# Triticum aestivum pdil4-1 (Protein disulfide isomerase family protein 4-1) [D8L9B3]

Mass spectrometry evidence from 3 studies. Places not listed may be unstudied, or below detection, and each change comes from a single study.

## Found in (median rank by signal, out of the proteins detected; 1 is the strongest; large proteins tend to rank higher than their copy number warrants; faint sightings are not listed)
• leaf	#99 of 4100 (1 study)
• root	#240 of 6100 (1 study)
• wheat flour	#150 of 1900 (1 study)
• sourdough (microbial community with Triticum aestivum)	#230 of 2500 (1 study)
• sourdough bread (microbial community with Triticum aestivum)	#240 of 1800 (1 study)
• yeast bread (Triticum aestivum with Saccharomyces cerevisiae)	#350 of 1400 (1 study)